Title: LOC100283424 – Putative carboxylesterase 2 in Zea mays

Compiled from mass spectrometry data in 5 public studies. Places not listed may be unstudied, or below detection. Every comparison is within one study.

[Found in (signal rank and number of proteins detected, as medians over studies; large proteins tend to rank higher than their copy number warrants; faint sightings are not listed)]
root (Zea mays with Herbaspirillum seropedicae): #230 of 1000 (1 study)
root: #570 of 2200 (3 studies, 460 to 730)
leaf: #720 of 1500 (1 study)

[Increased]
drought (10 days) vs well-watered, in inbred B73 [RuBisCO-depleted leaf extracts of maize inbred B73]: 1.7x (n=3)

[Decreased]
PEG osmotic stress vs control in tolerant line [leaves of popcorn maize seedlings of the osmotic-tolerant inbred line 1824-2]: 3x (n=3)
PEG osmotic stress vs control in sensitive line [leaves of popcorn maize seedlings of the osmotic-sensitive inbred line 1877-3]: 2.3x (n=3)